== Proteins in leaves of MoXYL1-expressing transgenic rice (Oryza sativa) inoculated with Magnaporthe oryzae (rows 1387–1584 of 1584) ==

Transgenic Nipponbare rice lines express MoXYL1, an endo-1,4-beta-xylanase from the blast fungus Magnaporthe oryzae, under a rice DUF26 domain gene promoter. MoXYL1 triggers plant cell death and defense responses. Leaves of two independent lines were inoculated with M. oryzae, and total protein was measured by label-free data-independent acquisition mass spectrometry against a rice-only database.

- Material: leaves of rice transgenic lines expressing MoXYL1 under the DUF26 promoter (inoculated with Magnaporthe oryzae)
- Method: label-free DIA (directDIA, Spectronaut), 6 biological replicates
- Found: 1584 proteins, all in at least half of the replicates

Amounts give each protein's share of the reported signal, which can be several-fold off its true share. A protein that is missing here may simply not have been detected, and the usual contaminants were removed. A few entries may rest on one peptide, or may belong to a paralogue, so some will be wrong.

{"Gene": "LOC_Os03g59700", "Protein": "Peptidyl-prolyl cis-trans isomerase", "Amount (ppm)": 42}
{"Gene": "CDSP32", "Protein": "Thioredoxin-like protein CDSP32, chloroplastic", "Amount (ppm)": 42}
{"Gene": "LOC_Os03g50320", "Protein": "1-phosphatidylinositol 4-kinase", "Amount (ppm)": 42}
{"Gene": "LOC_Os11g10470", "Protein": "Expressed protein", "Amount (ppm)": 41}
{"Gene": "LOC_Os10g02240", "Protein": "POT family protein, expressed", "Amount (ppm)": 41}
{"Gene": "Os07g0281700", "Protein": "Putative aldehyde oxidase-like protein", "Amount (ppm)": 41}
{"Gene": "LOC_Os03g05470", "Protein": "non-specific serine/threonine protein kinase", "Amount (ppm)": 41}
{"Gene": "Os06g0698300", "Protein": "Probable protein phosphatase 2C 59", "Amount (ppm)": 41}
{"Gene": "LOC_Os10g26140", "Protein": "Colon cancer-associated protein Mic1-like containing protein, expressed", "Amount (ppm)": 41}
{"Gene": "LOGL1", "Protein": "Probable cytokinin riboside 5'-monophosphate phosphoribohydrolase LOGL1", "Amount (ppm)": 41}
{"Gene": "LOC_Os03g06930", "Protein": "Associated with HOX family protein, expressed", "Amount (ppm)": 41}
{"Gene": "ARP9", "Protein": "Actin-related protein 9", "Amount (ppm)": 41}
{"Gene": "LOC_Os10g35220", "Protein": "KH domain containing protein, expressed", "Amount (ppm)": 40}
{"Gene": "MSI1", "Protein": "Histone-binding protein MSI1", "Amount (ppm)": 40}
{"Gene": "LOC_Os03g25270", "Protein": "Os03g0367900 protein", "Amount (ppm)": 40}
{"Gene": "LOC_Os03g63290", "Protein": "Os03g0850000 protein", "Amount (ppm)": 40}
{"Gene": "LOC_Os10g11110", "Protein": "Expressed protein", "Amount (ppm)": 40}
{"Gene": "LOC_Os12g07300", "Protein": "Expressed protein", "Amount (ppm)": 40}
{"Gene": "FTSH7", "Protein": "ATP-dependent zinc metalloprotease FTSH 7, chloroplastic", "Amount (ppm)": 39}
{"Gene": "LOC_Os10g22730", "Protein": "Expressed protein", "Amount (ppm)": 39}
{"Gene": "MURE", "Protein": "UDP-N-acetylmuramoyl-L-alanyl-D-glutamate--2,6-diaminopimelate ligase MurE homolog, chloroplastic", "Amount (ppm)": 39}
{"Gene": "LOC_Os10g41030", "Protein": "Agenet domain containing protein, expressed", "Amount (ppm)": 39}
{"Gene": "LOC_Os03g06170", "Protein": "Hsp20/alpha crystallin family protein, expressed", "Amount (ppm)": 39}
{"Gene": "LOC_Os03g50160", "Protein": "Plantacyanin", "Amount (ppm)": 39}
{"Gene": "GDH3", "Protein": "Glutamate dehydrogenase 3, mitochondrial", "Amount (ppm)": 39}
{"Gene": "LOC_Os03g14260", "Protein": "Sec7 domain containing protein, expressed", "Amount (ppm)": 39}
{"Gene": "LOC_Os11g16430", "Protein": "Diphthamide biosynthesis protein 2 containing protein, expressed", "Amount (ppm)": 38}
{"Gene": "CC-1", "Protein": "Cytochrome c", "Amount (ppm)": 38}
{"Gene": "Os09g0533400", "Protein": "Lon protease homolog 2, peroxisomal", "Amount (ppm)": 38}
{"Gene": "LOC_Os03g03949", "Protein": "Expressed protein", "Amount (ppm)": 38}
{"Gene": "LOC_Os12g09620", "Protein": "Expressed protein", "Amount (ppm)": 38}
{"Gene": "Os02g0641800", "Protein": "DEAD-box ATP-dependent RNA helicase 8", "Amount (ppm)": 38}
{"Gene": "SKP1", "Protein": "SKP1-like protein 1", "Amount (ppm)": 38}
{"Gene": "LOC_Os03g28160", "Protein": "Jacalin-like lectin domain containing protein, expressed", "Amount (ppm)": 38}
{"Gene": "SDH7", "Protein": "Succinate dehydrogenase subunit 7, mitochondrial", "Amount (ppm)": 37}
{"Gene": "Os10g0503700", "Protein": "DEAD-box ATP-dependent RNA helicase 12", "Amount (ppm)": 37}
{"Gene": "APX7", "Protein": "Probable L-ascorbate peroxidase 7, chloroplastic", "Amount (ppm)": 37}
{"Gene": "LOC_Os03g18020", "Protein": "Os03g0289400 protein", "Amount (ppm)": 37}
{"Gene": "WDR12", "Protein": "Ribosome biogenesis protein WDR12 homolog", "Amount (ppm)": 37}
{"Gene": "SERK4", "Protein": "LRR receptor kinase SERK2", "Amount (ppm)": 36}
{"Gene": "LOC_Os11g07930", "Protein": "Os11g0181800 protein", "Amount (ppm)": 36}
{"Gene": "LOC_Os10g42830", "Protein": "Os10g0579200 protein", "Amount (ppm)": 36}
{"Gene": "LOC_Os11g18880", "Protein": "UBX domain, putative", "Amount (ppm)": 36}
{"Gene": "CAX1a", "Protein": "Vacuolar cation/proton exchanger 1a", "Amount (ppm)": 36}
{"Gene": "Os07g0442900", "Protein": "CASP-like protein 1D1", "Amount (ppm)": 36}
{"Gene": "LOC_Os03g60130", "Protein": "Transcription elongation factor", "Amount (ppm)": 36}
{"Gene": "LOC_Os03g47610", "Protein": "Os03g0679700 protein", "Amount (ppm)": 36}
{"Gene": "RPS7", "Protein": "Small ribosomal subunit protein eS7", "Amount (ppm)": 35}
{"Gene": "SLY1", "Protein": "SEC1 family transport protein SLY1", "Amount (ppm)": 35}
{"Gene": "LOC_Os12g37720", "Protein": "Os12g0564600 protein", "Amount (ppm)": 35}
{"Gene": "MTP1", "Protein": "Metal tolerance protein 1", "Amount (ppm)": 35}
{"Gene": "LOC_Os03g61050", "Protein": "Defective in exine formation protein, putative, expressed", "Amount (ppm)": 34}
{"Gene": "LOC_Os11g40510", "Protein": "Os11g0620100 protein", "Amount (ppm)": 34}
{"Gene": "LOC_Os10g22430", "Protein": "Chitin-inducible gibberellin-responsive protein 2, putative, expressed", "Amount (ppm)": 34}
{"Gene": "NAP1;2", "Protein": "Nucleosome assembly protein 1;2", "Amount (ppm)": 34}
{"Gene": "LOC_Os12g09610", "Protein": "CCR4-NOT transcription complex subunit 11", "Amount (ppm)": 34}
{"Gene": "LOC_Os03g60800", "Protein": "HAT family dimerisation domain containing protein, expressed", "Amount (ppm)": 34}
{"Gene": "LOC_Os11g45050", "Protein": "NB-ARC domain containing protein, expressed", "Amount (ppm)": 34}
{"Gene": "LOC_Os10g21230", "Protein": "ATP synthase subunit C family protein", "Amount (ppm)": 33}
{"Gene": "LOC_Os03g10640", "Protein": "Calcium-transporting ATPase", "Amount (ppm)": 33}
{"Gene": "LOC_Os03g54000", "Protein": "Oligopeptide transporter 3, putative, expressed", "Amount (ppm)": 33}
{"Gene": "LOC_Os03g63310", "Protein": "Cytochrome P450 71E1, putative, expressed", "Amount (ppm)": 33}
{"Gene": "AMT3-2", "Protein": "Ammonium transporter 3 member 2", "Amount (ppm)": 33}
{"Gene": "LOC_Os10g30560", "Protein": "Glycosyltransferase", "Amount (ppm)": 32}
{"Gene": "LOC_Os11g29030", "Protein": "Disease resistance protein RPM1, putative", "Amount (ppm)": 32}
{"Gene": "Os09g0558000", "Protein": "Probable protein phosphatase 2C 70", "Amount (ppm)": 32}
{"Gene": "LOC_Os03g12450", "Protein": "Nup133 nucleoporin family protein, expressed", "Amount (ppm)": 32}
{"Gene": "Os03g0711500", "Protein": "Coatomer subunit alpha-2", "Amount (ppm)": 32}
{"Gene": "BASS5", "Protein": "Probable sodium/metabolite cotransporter BASS5, chloroplastic", "Amount (ppm)": 32}
{"Gene": "KIN14L", "Protein": "Kinesin-like protein KIN-14L", "Amount (ppm)": 32}
{"Gene": "LOC_Os10g42320", "Protein": "60S ribosomal export protein NMD3", "Amount (ppm)": 32}
{"Gene": "LOC_Os03g20520", "Protein": "Serologically defined breast cancer antigen NY-BR-84, putative, expressed", "Amount (ppm)": 32}
{"Gene": "U2AF35B", "Protein": "Splicing factor U2af small subunit B", "Amount (ppm)": 32}
{"Gene": "Os04g0659500", "Protein": "Probable protein phosphatase 2C 45", "Amount (ppm)": 31}
{"Gene": "LOC_Os03g07150", "Protein": "Serine/threonine-protein phosphatase", "Amount (ppm)": 31}
{"Gene": "LOC_Os11g47600", "Protein": "Os11g0702100 protein", "Amount (ppm)": 31}
{"Gene": "GPA3", "Protein": "Protein GLUTELIN PRECURSOR ACCUMULATION 3", "Amount (ppm)": 31}
{"Gene": "LOC_Os03g40550", "Protein": "PfkB-type carbohydrate kinase family protein, putative, expressed", "Amount (ppm)": 31}
{"Gene": "LOC_Os03g25790", "Protein": "Glycosyl hydrolases family 17 protein, expressed", "Amount (ppm)": 31}
{"Gene": "FTSH5", "Protein": "ATP-dependent zinc metalloprotease FTSH 5, mitochondrial", "Amount (ppm)": 31}
{"Gene": "LOC_Os03g52880", "Protein": "Transposon protein, putative, Mutator sub-class, expressed", "Amount (ppm)": 30}
{"Gene": "Os01g0168200", "Protein": "Thioredoxin H4-1", "Amount (ppm)": 30}
{"Gene": "U2AF65B", "Protein": "Splicing factor U2af large subunit B", "Amount (ppm)": 30}
{"Gene": "ISA2", "Protein": "Isoamylase 2, chloroplastic", "Amount (ppm)": 30}
{"Gene": "LOC_Os12g41390", "Protein": "Homocysteine S-methyltransferase 3, putative, expressed", "Amount (ppm)": 30}
{"Gene": "LOC_Os12g35890", "Protein": "Os12g0543600 protein", "Amount (ppm)": 30}
{"Gene": "FTSH4", "Protein": "ATP-dependent zinc metalloprotease FTSH 4, mitochondrial", "Amount (ppm)": 30}
{"Gene": "Os10g0467600", "Protein": "Eukaryotic translation initiation factor isoform 4E-2", "Amount (ppm)": 30}
{"Gene": "LOC_Os12g39320", "Protein": "Early-responsive to dehydration protein, putative, expressed", "Amount (ppm)": 30}
{"Gene": "LOC_Os11g37050", "Protein": "Leucine Rich Repeat family protein, expressed", "Amount (ppm)": 29}
{"Gene": "LOC_Os12g36950", "Protein": "CTP synthase", "Amount (ppm)": 29}
{"Gene": "SCAMP4", "Protein": "Secretory carrier-associated membrane protein 4", "Amount (ppm)": 29}
{"Gene": "LOC_Os03g39000", "Protein": "Inositol-1-monophosphatase", "Amount (ppm)": 29}
{"Gene": "Os11g0599500", "Protein": "DEAD-box ATP-dependent RNA helicase 52C", "Amount (ppm)": 28}
{"Gene": "LOC_Os03g25940", "Protein": "Cys/Met metabolism PLP-dependent enzyme family protein, expressed", "Amount (ppm)": 28}
{"Gene": "LOC_Os03g09100", "Protein": "Anther ethylene-upregulated protein ER1, putative, expressed", "Amount (ppm)": 28}
{"Gene": "LOC_Os12g42210", "Protein": "Protease Do-like 5, chloroplast, putative, expressed", "Amount (ppm)": 28}
{"Gene": "GATA20", "Protein": "GATA transcription factor 20", "Amount (ppm)": 27}
{"Gene": "LOC_Os11g47680", "Protein": "Os11g0703100 protein", "Amount (ppm)": 27}
{"Gene": "LOC_Os03g60780", "Protein": "Armadillo/beta-catenin-like repeat family protein, expressed", "Amount (ppm)": 27}
{"Gene": "LOC_Os03g11980", "Protein": "Beta-hexosaminidase", "Amount (ppm)": 27}
{"Gene": "LOC_Os03g06580", "Protein": "Expressed protein", "Amount (ppm)": 27}
{"Gene": "SHL2", "Protein": "Probable RNA-dependent RNA polymerase SHL2", "Amount (ppm)": 27}
{"Gene": "LOC_Os11g07680", "Protein": "Dirigent protein", "Amount (ppm)": 27}
{"Gene": "PANC", "Protein": "Pantoate--beta-alanine ligase", "Amount (ppm)": 27}
{"Gene": "LOC_Os10g05510", "Protein": "Os10g0144900 protein", "Amount (ppm)": 26}
{"Gene": "PHYB", "Protein": "Phytochrome B", "Amount (ppm)": 26}
{"Gene": "LOC_Os11g18730", "Protein": "Beta-D-xylosidase", "Amount (ppm)": 26}
{"Gene": "ALN", "Protein": "Probable allantoinase", "Amount (ppm)": 26}
{"Gene": "LOC_Os11g32500", "Protein": "Os11g0528500 protein", "Amount (ppm)": 26}
{"Gene": "SAT5", "Protein": "Probable serine acetyltransferase 5", "Amount (ppm)": 26}
{"Gene": "LOC_Os03g06950", "Protein": "Ubiquitin carboxyl-terminal hydrolase family protein, expressed", "Amount (ppm)": 26}
{"Gene": "Os08g0359500", "Protein": "Uncharacterized protein Os08g0359500", "Amount (ppm)": 25}
{"Gene": "LOC_Os03g29770", "Protein": "EF hand family protein, expressed", "Amount (ppm)": 25}
{"Gene": "Os04g0499300", "Protein": "Eukaryotic translation initiation factor isoform 4G-1", "Amount (ppm)": 25}
{"Gene": "LOC_Os03g01420", "Protein": "Expressed protein", "Amount (ppm)": 25}
{"Gene": "LOC_Os12g32980", "Protein": "OBERON-like protein", "Amount (ppm)": 25}
{"Gene": "SUT1", "Protein": "Sucrose transport protein SUT1", "Amount (ppm)": 25}
{"Gene": "LOC_Os10g02630", "Protein": "Os10g0115600 protein", "Amount (ppm)": 25}
{"Gene": "LOC_Os03g56620", "Protein": "Expressed protein", "Amount (ppm)": 24}
{"Gene": "SS1", "Protein": "Soluble starch synthase 1, chloroplastic/amyloplastic", "Amount (ppm)": 24}
{"Gene": "Os02g0637000", "Protein": "Putative ripening-related protein 2", "Amount (ppm)": 24}
{"Gene": "LOC_Os11g47670", "Protein": "Os11g0703000 protein", "Amount (ppm)": 24}
{"Gene": "PNG1", "Protein": "Peptide-N(4)-(N-acetyl-beta-glucosaminyl)asparagine amidase", "Amount (ppm)": 23}
{"Gene": "LOC_Os11g30310", "Protein": "Os11g0495950 protein", "Amount (ppm)": 23}
{"Gene": "YSL13", "Protein": "Probable metal-nicotianamine transporter YSL13", "Amount (ppm)": 23}
{"Gene": "XAT3", "Protein": "Alpha-1,3-arabinosyltransferase XAT3", "Amount (ppm)": 23}
{"Gene": "NINJA1", "Protein": "Protein NINJA homolog 1", "Amount (ppm)": 23}
{"Gene": "LOC_Os11g06440", "Protein": "Expressed protein", "Amount (ppm)": 23}
{"Gene": "LOC_Os03g59300", "Protein": "Expressed protein", "Amount (ppm)": 23}
{"Gene": "LOC_Os03g27370", "Protein": "Phospholipase D", "Amount (ppm)": 23}
{"Gene": "GER6/GLP2", "Protein": "Germin-like protein 8-7", "Amount (ppm)": 23}
{"Gene": "LOC_Os10g37330", "Protein": "Aldo/keto reductase family protein, putative, expressed", "Amount (ppm)": 22}
{"Gene": "LOC_Os11g10870", "Protein": "Dirigent protein", "Amount (ppm)": 22}
{"Gene": "Os03g0252800", "Protein": "Long chain base biosynthesis protein 1a", "Amount (ppm)": 22}
{"Gene": "LOC_Os10g34480", "Protein": "Cytochrome P450 family protein, expressed", "Amount (ppm)": 21}
{"Gene": "OEP21", "Protein": "Outer envelope pore protein 21, chloroplastic", "Amount (ppm)": 21}
{"Gene": "LOC_Os12g41590", "Protein": "Os12g0609500 protein", "Amount (ppm)": 21}
{"Gene": "LOC_Os03g14400", "Protein": "Cytochrome P450 family protein, expressed", "Amount (ppm)": 21}
{"Gene": "LOC_Os03g51160", "Protein": "Calcium load-activated calcium channel", "Amount (ppm)": 21}
{"Gene": "GRXS10", "Protein": "Monothiol glutaredoxin-S10", "Amount (ppm)": 20}
{"Gene": "CAD8D", "Protein": "Probable cinnamyl alcohol dehydrogenase 8D", "Amount (ppm)": 20}
{"Gene": "LOC_Os12g03540", "Protein": "Expressed protein", "Amount (ppm)": 19}
{"Gene": "LOC_Os03g25450", "Protein": "H/ACA ribonucleoprotein complex subunit 4, putative, expressed", "Amount (ppm)": 19}
{"Gene": "LOC_Os09g26960", "Protein": "Cytochrome P450", "Amount (ppm)": 19}
{"Gene": "LOC_Os12g03070", "Protein": "FHA domain containing protein, expressed", "Amount (ppm)": 19}
{"Gene": "LOC_Os03g57460", "Protein": "Beta-Ig-H3 domain-containing protein, putative, expressed", "Amount (ppm)": 18}
{"Gene": "LOC_Os10g18370", "Protein": "Os10g0330400 protein", "Amount (ppm)": 18}
{"Gene": "Os11g0191400", "Protein": "Probable NAD kinase 2, chloroplastic", "Amount (ppm)": 18}
{"Gene": "LOC_Os03g13770", "Protein": "Expressed protein", "Amount (ppm)": 18}
{"Gene": "LOC_Os03g52730", "Protein": "Magnesium-dependent phosphatase-1 family protein, expressed", "Amount (ppm)": 18}
{"Gene": "LOC_Os03g19580", "Protein": "Expressed protein", "Amount (ppm)": 17}
{"Gene": "Os01g0502700", "Protein": "Probable histone H2A.5", "Amount (ppm)": 17}
{"Gene": "LOC_Os03g05200", "Protein": "DENN domain containing protein, expressed", "Amount (ppm)": 17}
{"Gene": "LOC_Os10g40570", "Protein": "Flavin-containing monooxygenase", "Amount (ppm)": 17}
{"Gene": "RPS21", "Protein": "Small ribosomal subunit protein eS21", "Amount (ppm)": 17}
{"Gene": "LOC_Os03g20750", "Protein": "Mitochondrial import receptor subunit TOM40, putative, expressed", "Amount (ppm)": 17}
{"Gene": "LOC_Os03g63950", "Protein": "Os03g0856500 protein", "Amount (ppm)": 16}
{"Gene": "LOC_Os11g04860", "Protein": "Glycosyltransferase", "Amount (ppm)": 16}
{"Gene": "LOC_Os03g07580", "Protein": "Nucleoporin family protein, putative, expressed", "Amount (ppm)": 16}
{"Gene": "UGLYAH", "Protein": "Probable (S)-ureidoglycine aminohydrolase", "Amount (ppm)": 15}
{"Gene": "LOC_Os03g61680", "Protein": "Huntingtin interacting protein K, putative, expressed", "Amount (ppm)": 15}
{"Gene": "LOC_Os03g03600", "Protein": "Fasciclin-like arabinogalactan protein 8, putative, expressed", "Amount (ppm)": 15}
{"Gene": "LOC_Os11g29110", "Protein": "Leucine Rich Repeat family protein, expressed", "Amount (ppm)": 15}
{"Gene": "Os09g0567700", "Protein": "Protein HIRA", "Amount (ppm)": 15}
{"Gene": "Os01g0616400", "Protein": "Zinc finger CCCH domain-containing protein 8", "Amount (ppm)": 15}
{"Gene": "LOC_Os10g22570", "Protein": "Cellulase containing protein, expressed", "Amount (ppm)": 15}
{"Gene": "LOC_Os12g02390", "Protein": "Os12g0116000 protein", "Amount (ppm)": 15}
{"Gene": "LOC_Os03g17580", "Protein": "Large ribosomal subunit protein uL10c", "Amount (ppm)": 15}
{"Gene": "Os05g0539400", "Protein": "Beta-galactosidase 8", "Amount (ppm)": 14}
{"Gene": "Os07g0233300", "Protein": "PHD finger protein ALFIN-LIKE 2", "Amount (ppm)": 14}
{"Gene": "LOC_Os12g01500", "Protein": "Os12g0105700 protein", "Amount (ppm)": 14}
{"Gene": "Os08g0368000", "Protein": "Coatomer subunit delta-4", "Amount (ppm)": 14}
{"Gene": "Os02g0127700", "Protein": "Ribose-phosphate pyrophosphokinase 1, chloroplastic", "Amount (ppm)": 13}
{"Gene": "LOC_Os11g39020", "Protein": "ABC transporter family protein, expressed", "Amount (ppm)": 13}
{"Gene": "LOC_Os11g47130", "Protein": "Expressed protein", "Amount (ppm)": 13}
{"Gene": "CIPK9", "Protein": "CBL-interacting protein kinase 9", "Amount (ppm)": 13}
{"Gene": "LOC_Os12g13550", "Protein": "NB-ARC domain containing protein, expressed", "Amount (ppm)": 13}
{"Gene": "LOC_Os11g34850", "Protein": "Maf family protein, putative, expressed", "Amount (ppm)": 13}
{"Gene": "Os10g0205200", "Protein": "Ubiquitin-fold modifier-conjugating enzyme 1", "Amount (ppm)": 12}
{"Gene": "LOC_Os03g46740", "Protein": "ABC transporter family protein, expressed", "Amount (ppm)": 12}
{"Gene": "CDKF-4", "Protein": "Cyclin-dependent kinase F-4", "Amount (ppm)": 12}
{"Gene": "LOC_Os11g07830", "Protein": "Dirigent protein", "Amount (ppm)": 11}
{"Gene": "CYP701A8", "Protein": "Ent-sandaracopimaradiene 3-hydroxylase", "Amount (ppm)": 11}
{"Gene": "LOC_Os12g43390", "Protein": "Os12g0629300 protein", "Amount (ppm)": 11}
{"Gene": "LOC_Os03g51930", "Protein": "Expressed protein", "Amount (ppm)": 11}
{"Gene": "VATP-P1", "Protein": "V-type proton ATPase 16 kDa proteolipid subunit", "Amount (ppm)": 11}
{"Gene": "SAPK10", "Protein": "Serine/threonine-protein kinase SAPK10", "Amount (ppm)": 10}
{"Gene": "LOC_Os03g10100", "Protein": "Sugar transporter family protein, expressed", "Amount (ppm)": 10}
{"Gene": "Os07g0679700", "Protein": "B3 domain-containing protein Os07g0679700", "Amount (ppm)": 9.1}
{"Gene": "LOC_Os10g03320", "Protein": "Glycosyltransferase", "Amount (ppm)": 8.9}
{"Gene": "Os05g0113900", "Protein": "Probable histone H2A.6", "Amount (ppm)": 8.4}
{"Gene": "CLPB3", "Protein": "Chaperone protein ClpB3, mitochondrial", "Amount (ppm)": 7.4}
{"Gene": "LOC_Os10g05250", "Protein": "Protein kinase domain containing protein, expressed", "Amount (ppm)": 7.1}
{"Gene": "TRX-X", "Protein": "Thioredoxin X, chloroplastic", "Amount (ppm)": 6.9}
{"Gene": "LOC_Os03g62490", "Protein": "Prohibitin", "Amount (ppm)": 5.7}
{"Gene": "LOC_Os03g19680", "Protein": "Enoyl-CoA hydratase/isomerase family protein, expressed", "Amount (ppm)": 5.6}
{"Gene": "LOC_Os03g08000", "Protein": "RING-type E3 ubiquitin transferase", "Amount (ppm)": 1.2}